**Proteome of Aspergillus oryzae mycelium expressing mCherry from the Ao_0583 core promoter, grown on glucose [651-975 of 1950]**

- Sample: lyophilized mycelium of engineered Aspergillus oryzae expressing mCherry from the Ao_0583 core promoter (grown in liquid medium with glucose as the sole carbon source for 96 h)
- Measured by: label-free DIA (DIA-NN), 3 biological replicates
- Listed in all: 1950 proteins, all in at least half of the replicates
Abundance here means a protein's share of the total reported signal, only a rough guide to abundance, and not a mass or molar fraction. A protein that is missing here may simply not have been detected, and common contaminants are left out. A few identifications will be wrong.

651. AO090026000815, Uridylate kinase [0.021%]
652. AO090009000711, D-3-phosphoglycerate dehydrogenase [0.021%]
653. AO090026000437, DNA, SC026 [0.021%]
654. AO090120000110, DNA, SC113 [0.021%]
655. AO090026000593, Protein kinase domain-containing protein [0.021%]
656. hulA, Probable E3 ubiquitin-protein ligase hulA [0.021%]
657. AO090701000473, Lysophospholipase [0.021%]
658. AO090120000396, DNA, SC113 [0.021%]
659. AO090026000231, Protein kinase domain-containing protein [0.021%]
660. AO090003001316, Cleavage and polyadenylation specificity factor subunit 5 [0.021%]
661. AO090001000101, DNA, SC001 [0.021%]
662. AO090038000435, Eukaryotic translation initiation factor 3 subunit H [0.02%]
663. AO090005000666, Protein kinase domain-containing protein [0.02%]
664. AO090005000838, AA_TRNA_LIGASE_II domain-containing protein [0.02%]
665. AO090023000631, DNA, SC023 [0.02%]
666. AO090003001138, DNA, SC003 [0.02%]
667. AO090009000295, AA_TRNA_LIGASE_II domain-containing protein [0.02%]
668. AO090120000129, UBIQUITIN_CONJUGAT_2 domain-containing protein [0.02%]
669. AO090103000383, DNA, SC103 [0.02%]
670. AO090005001509, DNA, SC005 [0.02%]
671. AO090102000204, Phospholipase [0.02%]
672. AO090038000454, TPR_REGION domain-containing protein [0.02%]
673. nop58, Nucleolar protein 58 [0.02%]
674. AO090001000574, Proteasome subunit alpha type [0.02%]
675. AO090011000717, Protein YOP1 [0.02%]
676. AO090701000700, DNA, SC111 [0.02%]
677. AO090023000682, Phospho-2-dehydro-3-deoxyheptonate aldolase [0.02%]
678. AO090002_m0350, Cytochrome c oxidase subunit 2 [0.02%]
679. AO090005001426, G6PD_C domain-containing protein [0.02%]
680. AO090005001538, DNA, SC005 [0.02%]
681. AO090003001137, DNA, SC003 [0.02%]
682. AO090012000402, DNA, SC012 [0.02%]
683. AO090026000504, Proteasome subunit alpha type [0.02%]
684. agdA, Alpha-glucosidase [0.02%]
685. AO090011000955, Aldedh domain-containing protein [0.02%]
686. AO090701000266, RRM domain-containing protein [0.02%]
687. AO090009000395, 40S ribosomal protein S12 [0.02%]
688. AO090005001148, ATP-dependent RNA helicase [0.02%]
689. AO090012000254, DNA, SC012 [0.02%]
690. AO090038000234, Aamy domain-containing protein [0.02%]
691. AO090009000567, DNA, SC009 [0.019%]
692. tif34, Eukaryotic translation initiation factor 3 subunit I [0.019%]
693. AO090023000518, 3-hydroxyisobutyrate dehydrogenase [0.019%]
694. atrG, ABC multidrug transporter atrG [0.019%]
695. AO090003001142, RuvB-like helicase [0.019%]
696. aclM, O-methyltransferase aclM [0.019%]
697. AO090012000713, DNA, SC012 [0.019%]
698. AO090701000060, Proteasome endopeptidase complex [0.019%]
699. AO090003000631, DNA, SC003 [0.019%]
700. AO090023000856, Ornithine carbamoyltransferase, mitochondrial [0.019%]
701. AO090003001134, HECT domain-containing protein [0.019%]
702. AO090001000728, Actin-related protein 4 [0.019%]
703. AO090011000940, Leucine aminopeptidase 2 [0.019%]
704. AO090003000972, DNA, SC003 [0.019%]
705. AO090001000353, DNA, SC001 [0.019%]
706. AO090102000630, O-acetylhomoserine aminocarboxypropyltransferase [0.019%]
707. AO090003000015, DNA, SC003 [0.019%]
708. AO090003000904, C-8 sterol isomerase [0.019%]
709. AO090701000024, Protein kinase domain-containing protein [0.019%]
710. AO090005001407, HTH cro/C1-type domain-containing protein [0.018%]
711. AO090023000892, MSP domain-containing protein [0.018%]
712. lys4, Homoaconitase, mitochondrial [0.018%]
713. AO090001000110, Thioredoxin [0.018%]
714. cpr6, Peptidyl-prolyl cis-trans isomerase D [0.018%]
715. AO090103000347, DNA topoisomerase 2 [0.018%]
716. AO090005000269, RRM domain-containing protein [0.018%]
717. AO090001000417, PCI domain-containing protein [0.018%]
718. sec24, Protein transport protein sec24 [0.018%]
719. AO090012000638, Adenylyl cyclase-associated protein [0.018%]
720. AO090120000438, Chorismate mutase [0.018%]
721. AO090020000073, UBIQUITIN_CONJUGAT_2 domain-containing protein [0.018%]
722. AO090005000386, DNA, SC005 [0.018%]
723. AO090005000718, Vesicular-fusion protein SEC18 [0.018%]
724. AO090026000811, Eukaryotic translation initiation factor 3 subunit D [0.018%]
725. cap1, F-actin-capping protein subunit alpha [0.018%]
726. AO090011000650, NMO domain-containing protein [0.018%]
727. AO090005001643, Guanylate kinase [0.018%]
728. AO090005000141, Cation_ATPase_N domain-containing protein [0.018%]
729. AO090001000337, Glycine cleavage system H protein [0.018%]
730. AO090103000406, acetyl-CoA C-acetyltransferase [0.018%]
731. AO090012000925, Vacuolar protein sorting-associated protein 29 [0.018%]
732. AO090005000465, DNA, SC005 [0.017%]
733. dhh1, ATP-dependent RNA helicase dhh1 [0.017%]
734. fal1, ATP-dependent RNA helicase fal1 [0.017%]
735. AO090005001514, DNA, SC005 [0.017%]
736. AO090002_m0380, NADH-ubiquinone oxidoreductase chain 5 [0.017%]
737. AO090003000853, DNA, SC003 [0.017%]
738. AO090011000484, DNA, SC011 [0.017%]
739. AO090001000430, Methyltransf_25 domain-containing protein [0.017%]
740. AO090005000780, dUTPase domain-containing protein [0.017%]
741. AO090026000842, sterol 14alpha-demethylase [0.017%]
742. AO090005001222, DNA, SC005 [0.017%]
743. AO090701000476, CIA30 domain-containing protein [0.017%]
744. AO090010000203, J domain-containing protein [0.017%]
745. AO090003001496, DNA, SC003 [0.017%]
746. AO090003001313, zf-CHCC domain-containing protein [0.017%]
747. AO090011000902, eIF-2-alpha kinase activator GCN1 [0.017%]
748. AO090003000801, DNA, SC003 [0.017%]
749. AO090011000119, Cell wall mannoprotein 1 [0.017%]
750. AO090011000931, PALP domain-containing protein [0.017%]
751. AO090005001622, DNA, SC005 [0.016%]
752. AO090012001021, Dolichyl-phosphate-mannose--protein mannosyltransferase [0.016%]
753. AO090010000134, DNA, SC010 [0.016%]
754. AO090023000665, Polysacc_synt_4 domain-containing protein [0.016%]
755. AO090120000307, Ceramide-binding protein SVF1 [0.016%]
756. AO090102000291, FAD-binding PCMH-type domain-containing protein [0.016%]
757. dbp2, ATP-dependent RNA helicase dbp2 [0.016%]
758. AO090001000680, AA_TRNA_LIGASE_II domain-containing protein [0.016%]
759. AO090011000831, DNA, SC011 [0.016%]
760. AO090020000411, DNA, SC020 [0.016%]
761. AO090005001238, J domain-containing protein [0.016%]
762. AO090005000086, Phospho-2-dehydro-3-deoxyheptonate aldolase [0.016%]
763. AO090103000005, Thioredoxin-like_fold domain-containing protein [0.016%]
764. AO090020000577, AMP-binding domain-containing protein [0.016%]
765. AO090012000784, DNA, SC012 [0.016%]
766. AO090011000952, RRM domain-containing protein [0.016%]
767. cbr1, NADH-cytochrome b5 reductase 1 [0.016%]
768. AO090701000667, IPPc domain-containing protein [0.016%]
769. AO090003001197, Small nuclear ribonucleoprotein Sm D3 [0.016%]
770. AO090003000619, DNA, SC023 [0.016%]
771. cym1, Presequence protease, mitochondrial [0.016%]
772. AO090011000292, J domain-containing protein [0.016%]
773. AO090038000455, Mitochondrial import inner membrane translocase subunit TIM44 [0.016%]
774. AO090003001121, acetyl-CoA C-acyltransferase [0.016%]
775. AO090011000357, Amidase domain-containing protein [0.016%]
776. AO090026000394, acetylornithine transaminase [0.016%]
777. AO090023000864, t-SNARE coiled-coil homology domain-containing protein [0.016%]
778. chsB, Chitin synthase B [0.016%]
779. AO090102000527, ubiquitinyl hydrolase 1 [0.016%]
780. AO090701000755, WD_REPEATS_REGION domain-containing protein [0.016%]
781. AO090012000408, Beta_elim_lyase domain-containing protein [0.016%]
782. tif6, Eukaryotic translation initiation factor 6 [0.016%]
783. AO090026000542, Dihydroorotate dehydrogenase (quinone), mitochondrial [0.015%]
784. AO090120000179, Isocitrate lyase [0.015%]
785. AO090026000500, BAR domain-containing protein [0.015%]
786. AO090701000754, RRM domain-containing protein [0.015%]
787. AO090012001003, GFO_IDH_MocA domain-containing protein [0.015%]
788. AO090020000530, EMC1_C domain-containing protein [0.015%]
789. AO090120000172, Abhydrolase_2 domain-containing protein [0.015%]
790. AO090701000209, DUF89 domain-containing protein [0.015%]
791. pan1, Actin cytoskeleton-regulatory complex protein pan1 [0.015%]
792. AO090005001503, ThiF domain-containing protein [0.015%]
793. AO090009000707, DNA, SC009 [0.015%]
794. AO090001000459, DNA, SC001 [0.015%]
795. AO090120000245, Mitochondrial import inner membrane translocase subunit TIM50 [0.015%]
796. AO090020000558, DNA, SC020 [0.015%]
797. AO090005000696, RNA helicase [0.015%]
798. AO090026000655, JAB_MPN domain-containing protein [0.015%]
799. AO090701000729, Arginine biosynthesis bifunctional protein ArgJ, mitochondrial [0.015%]
800. AO090023000476, Mitochondrial import receptor subunit TOM20 [0.015%]
801. AO090701000602, AB hydrolase-1 domain-containing protein [0.015%]
802. AO090020000332, DNA, SC020 [0.015%]
803. AO090012000264, Aldedh domain-containing protein [0.015%]
804. AO090005001092, Glutathione reductase [0.015%]
805. AO090003000543, FolB domain-containing protein [0.015%]
806. AO090005001291, Nop domain-containing protein [0.015%]
807. AO090011000635, Importin N-terminal domain-containing protein [0.014%]
808. AO090003001430, DNA, SC003 [0.014%]
809. AO090003001165, Pyruvate carboxyltransferase domain-containing protein [0.014%]
810. AO090001000750, PKS_ER domain-containing protein [0.014%]
811. AO090023000228, TIP120 domain-containing protein [0.014%]
812. AO090005001315, Tryptophan synthase [0.014%]
813. AO090023000474, 1,3-beta-glucanosyltransferase [0.014%]
814. AO090003000142, PH domain-containing protein [0.014%]
815. AO090003000982, DNA, SC003 [0.014%]
816. AO090009000472, Chalcone_isomerase domain-containing protein [0.014%]
817. AO090003001133, Pribosyltran_N domain-containing protein [0.014%]
818. morA, 4-methyl-2-oxopentanoate reductase A [0.014%]
819. AO090003000466, CPSF_A domain-containing protein [0.014%]
820. AO090023000429, Nudix hydrolase domain-containing protein [0.014%]
821. AO090005000630, DNA, SC005 [0.014%]
822. AO090701000579, TSPc domain-containing protein [0.014%]
823. AO090005000380, DNA, SC005 [0.014%]
824. AO090003001096, Carbonic anhydrase [0.014%]
825. AO090120000421, CRAL-TRIO domain-containing protein [0.014%]
826. AO090009000214, ATP phosphoribosyltransferase [0.014%]
827. AO090003000095, proteasome endopeptidase complex [0.014%]
828. nma111, Pro-apoptotic serine protease nma111 [0.014%]
829. AO090003001097, Carrier domain-containing protein [0.014%]
830. AO090023000365, DNA, SC023 [0.013%]
831. AO090120000411, Large ribosomal subunit protein mL38 [0.013%]
832. AO090020000564, NmrA domain-containing protein [0.013%]
833. AO090005000387, DNA, SC005 [0.013%]
834. AO090009000473, Glutaredoxin domain-containing protein [0.013%]
835. AO090005000886, Phospho-2-dehydro-3-deoxyheptonate aldolase [0.013%]
836. AO090023000536, DNA, SC023 [0.013%]
837. AO090011000795, SPX domain-containing protein [0.013%]
838. AO090103000069, Dolichyl-diphosphooligosaccharide--protein glycosyltransferase subunit STT3 [0.013%]
839. AO090102000561, DNA, SC102 [0.013%]
840. AO090020000283, FAD_binding_3 domain-containing protein [0.013%]
841. AO090003000068, Protein kinase domain-containing protein [0.013%]
842. AO090001000218, DNA, SC001 [0.013%]
843. AO090011000883, Tubulin-specific chaperone A [0.013%]
844. AO090003000302, AB hydrolase-1 domain-containing protein [0.013%]
845. AO090038000424, PEP_hydrolase domain-containing protein [0.013%]
846. AO090038000243, DNA, SC038 [0.013%]
847. AO090001000699, PfkB domain-containing protein [0.013%]
848. AO090701000606, DNA, SC111 [0.013%]
849. AO090005000277, S-formylglutathione hydrolase [0.013%]
850. AO090003000417, Trehalose-6-phosphate synthase [0.013%]
851. AO090005000461, Importin N-terminal domain-containing protein [0.013%]
852. AO090003000589, Dolichol-phosphate mannosyltransferase subunit 1 [0.013%]
853. AO090038000429, DNA, SC038 [0.013%]
854. AO090012000982, DNA, SC012 [0.013%]
855. AO090120000176, FAD-binding FR-type domain-containing protein [0.013%]
856. AO090003000605, DNA, SC003 [0.013%]
857. fpr2, FK506-binding protein 2 [0.013%]
858. AO090701000280, UBIQUITIN_CONJUGAT_2 domain-containing protein [0.013%]
859. AO090005001021, Elongation of fatty acids protein [0.013%]
860. AO090023000078, DNA, SC023 [0.013%]
861. AO090005001624, WD_REPEATS_REGION domain-containing protein [0.013%]
862. AO090012000516, MHD domain-containing protein [0.013%]
863. AO090005000883, Glycerol-3-phosphate dehydrogenase [0.013%]
864. AO090103000149, glutathione transferase [0.013%]
865. AO090001000498, Complex III subunit 9 [0.013%]
866. AO090009000189, DNA, SC009 [0.013%]
867. AO090102000382, DNA, SC102 [0.012%, detected in 2 of 3]
868. AO090003000371, anthranilate synthase [0.012%]
869. AO090009000691, PUA domain-containing protein [0.012%]
870. AO090005001305, Eukaryotic translation initiation factor 3 subunit K [0.012%]
871. AO090012000191, SCD domain-containing protein [0.012%]
872. AO090005001230, Pyruvate carboxyltransferase domain-containing protein [0.012%]
873. AO090701000761, DNA, SC111 [0.012%]
874. AO090003001237, DNA, SC003 [0.012%]
875. AO090001000526, DNA, SC001 [0.012%]
876. AO090102000145, L-type lectin-like domain-containing protein [0.012%]
877. AO090023000260, Pyr_redox_2 domain-containing protein [0.012%]
878. AO090020000623, Aldo_ket_red domain-containing protein [0.012%]
879. AO090009000481, AP-1 complex subunit gamma [0.012%]
880. AO090102000276, PALP domain-containing protein [0.012%]
881. AO090124000044, EthD domain-containing protein [0.012%]
882. AO090026000613, AAA domain-containing protein [0.012%]
883. AO090003000198, T-complex protein 1 subunit epsilon [0.012%]
884. AO090001000719, WD_REPEATS_REGION domain-containing protein [0.012%]
885. AO090026000192, SAP domain-containing protein [0.012%]
886. AO090005001248, Short/branched chain specific acyl-CoA dehydrogenase, mitochondrial [0.012%]
887. AO090012000482, DNA, SC012 [0.012%]
888. AO090001000524, MICOS complex subunit [0.012%]
889. AO090026000705, Translation initiation factor eIF2B subunit alpha [0.012%]
890. AO090003001067, glycerol kinase [0.012%]
891. AO090003001001, DNA, SC003 [0.012%]
892. AO090038000537, Amidase domain-containing protein [0.012%]
893. AO090005001249, Senescence domain-containing protein [0.012%]
894. AO090005001207, DNA, SC005 [0.012%]
895. AO090012000515, DNA, SC012 [0.012%]
896. AO090010000253, Uncharacterized protein [0.012%]
897. AO090012000937, CS domain-containing protein [0.012%]
898. AO090003000571, Acetolactate synthase [0.012%]
899. AO090001000233, DNA, SC001 [0.012%]
900. AO090011000806, DNA, SC011 [0.012%]
901. AO090113000007, DNA, SC113 [0.012%]
902. AO090011000289, Sterol 24-C-methyltransferase [0.012%]
903. AO090026000055, CVNH domain-containing protein [0.011%]
904. AO090026000347, DNA, SC026 [0.011%]
905. AO090166000070, DNA, SC166 [0.011%]
906. AO090012000468, DNA, SC012 [0.011%]
907. AO090011000536, DNA, SC011 [0.011%]
908. AO090003000701, DNA, SC003 [0.011%]
909. AO090009000314, Aldedh domain-containing protein [0.011%]
910. AO090005000856, RuvB-like helicase [0.011%]
911. rrd2, Serine/threonine-protein phosphatase 2A activator 2 [0.011%]
912. AO090120000337, DNA, SC113 [0.011%]
913. AO090005000885, DNA, SC005 [0.011%]
914. AO090020000515, ABC transporter domain-containing protein [0.011%]
915. AO090103000091, AB hydrolase-1 domain-containing protein [0.011%]
916. AO090005001573, DNA, SC005 [0.011%]
917. AO090005001498, DNA, SC005 [0.011%]
918. mns1B, Mannosyl-oligosaccharide alpha-1,2-mannosidase 1B [0.011%]
919. AO090012000721, Palmitoyl-protein thioesterase 1 [0.011%]
920. AO090038000402, Aldo_ket_red domain-containing protein [0.011%]
921. AO090009000036, DNA, SC009 [0.011%, detected in 2 of 3]
922. AO090003000081, Chorismate synthase [0.011%]
923. AO090012000394, tRNA-synt_1g domain-containing protein [0.011%]
924. AO090701000343, DUF4440 domain-containing protein [0.011%]
925. AO090012000865, PHB domain-containing protein [0.011%]
926. AO090001000661, NADH dehydrogenase [ubiquinone] iron-sulfur protein 4, mitochondrial [0.011%]
927. AO090001000549, Multifunctional fusion protein [0.011%]
928. AO090003001144, t-SNARE coiled-coil homology domain-containing protein [0.011%]
929. AO090003001475, glutamine--fructose-6-phosphate transaminase (isomerizing) [0.011%, detected in 2 of 3]
930. AO090003001338, Actin-related protein 2/3 complex subunit 3 [0.011%]
931. AO090005001442, 4-nitrophenylphosphatase [0.011%]
932. AO090120000220, ENTH domain-containing protein [0.011%]
933. AO090005001480, PX domain-containing protein [0.011%]
934. AO090005001147, PKS_ER domain-containing protein [0.011%]
935. AO090003001103, Aminotran_1_2 domain-containing protein [0.011%]
936. AO090020000345, phosphoserine phosphatase [0.011%]
937. pyrG, Orotidine 5'-phosphate decarboxylase [0.011%]
938. AO090012000430, V-SNARE coiled-coil homology domain-containing protein [0.011%]
939. tif35, Eukaryotic translation initiation factor 3 subunit G [0.011%]
940. AO090001000480, DNA, SC001 [0.01%]
941. AO090026000785, Mitochondrial pyruvate carrier [0.01%]
942. AO090102000571, DNA, SC102 [0.01%]
943. AO090026000550, DNA, SC026 [0.01%]
944. AO090020000033, DNA, SC020 [0.01%]
945. AO090102000126, ADF-H domain-containing protein [0.01%]
946. AO090003000803, Uroporphyrinogen decarboxylase [0.01%]
947. AO090012000418, Mechanosensitive ion channel protein [0.01%]
948. AO090011000614, D-xylose reductase [NAD(P)H] [0.01%]
949. AO090020000127, DNA, SC020 [0.01%]
950. AO090011000515, DNA, SC011 [0.01%]
951. AO090026000356, NADPH:adrenodoxin oxidoreductase, mitochondrial [0.01%]
952. AO090701000598, AMP-binding domain-containing protein [0.01%]
953. AO090011000235, Peptidase S53 domain-containing protein [0.01%]
954. AO090020000122, SUI1 domain-containing protein [0.01%]
955. AO090026000494, MFS domain-containing protein [0.01%]
956. AO090012000273, DNA, SC012 [0.01%]
957. AO090005001431, DNA, SC005 [0.0099%]
958. AO090012000574, Smr domain-containing protein [0.0099%]
959. AO090001000186, VOC domain-containing protein [0.0098%]
960. AO090012000545, Aldo_ket_red domain-containing protein [0.0098%]
961. AO090005001627, DNA, SC005 [0.0098%]
962. AO090038000442, Aldo_ket_red domain-containing protein [0.0098%]
963. AO090026000344, cobW domain-containing protein [0.0098%]
964. AO090010000473, pyridoxal 5'-phosphate synthase [0.0098%]
965. AO090002_m0390, NADH dehydrogenase subunit 2 [0.0097%]
966. AO090206000053, DNA, SC206 [0.0097%]
967. AO090026000136, Structural maintenance of chromosomes protein [0.0097%]
968. AO090701000213, OBG-type G domain-containing protein [0.0097%]
969. AO090120000424, Translation initiation factor eIF2B subunit delta [0.0097%]
970. AO090001000466, DNA, SC001 [0.0097%]
971. AO090026000063, HEME_HALOPEROXIDASE domain-containing protein [0.0097%]
972. AO090001000740, Imidazole glycerol phosphate synthase hisHF [0.0097%]
973. hat2, Histone acetyltransferase type B subunit 2 [0.0096%]
974. AO090023000227, DNA, SC023 [0.0096%]
975. AO090005001455, Letm1 RBD domain-containing protein [0.0096%]